**MAP1A – Methionine aminopeptidase 1A, Arabidopsis thaliana [Q9SLN5]**

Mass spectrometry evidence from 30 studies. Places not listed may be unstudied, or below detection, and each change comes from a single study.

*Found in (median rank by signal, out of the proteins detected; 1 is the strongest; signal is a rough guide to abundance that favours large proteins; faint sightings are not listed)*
- cell suspension culture — #420 of 4800 (1 study)
- embryo — #1100 of 1900 (1 study)
- mature pollen — #1600 of 3700 (1 study)
- cultured cells — #1700 of 3500 (3 studies, 480 to 2900)
- seed — #2100 of 4600 (2 studies, 1000 to 3100)
- leaf — #1900 of 3100 (2 studies, 1700 to 2100)
- root — #2700 of 5700 (6 studies, 2000 to 5200)
- seedling — #2500 of 5000 (10 studies, middle half 2000 to 3100)
- shoot — #3100 of 4800 (2 studies, 2200 to 4100)
- whole plant — #3200 of 4800 (4 studies, 1600 to 6300)

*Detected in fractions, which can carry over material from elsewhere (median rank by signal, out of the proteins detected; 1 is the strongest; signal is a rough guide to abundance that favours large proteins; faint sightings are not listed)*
- cell suspension culture, soluble fraction — #360 of 6000 (1 study)

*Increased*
- phosphate vs phosphate-starved — Arabidopsis thaliana suspension cell cultures — 1.7-fold (n=4)
- phosphate vs phosphite — Arabidopsis thaliana suspension cell cultures — 1.6-fold (n=4)

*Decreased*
- 72 h vs 48 h after imbibition — seeds of Arabidopsis thaliana Col-0 — 3.1-fold (n=3)
- imbibed (48 h) vs after-ripened seeds, monosomal fraction — seeds of Arabidopsis thaliana accession Cvi-0 — 2.4-fold (n=3)
- nitrogen starvation vs control with nitrogen — Arabidopsis thaliana Col-0 plants — 2.5-fold (n=4)
- nitrogen starvation vs control with nitrogen, in atg5 knockout — Arabidopsis thaliana plants — 2.1-fold (n=4)
- nitrogen starvation vs control with nitrogen, in atg7 knockout — Arabidopsis thaliana plants — 2.1-fold (n=4)
- nitrogen starvation vs control with nitrogen, in atg8 nine-gene mutant — Arabidopsis thaliana plants — 2.1-fold (n=4)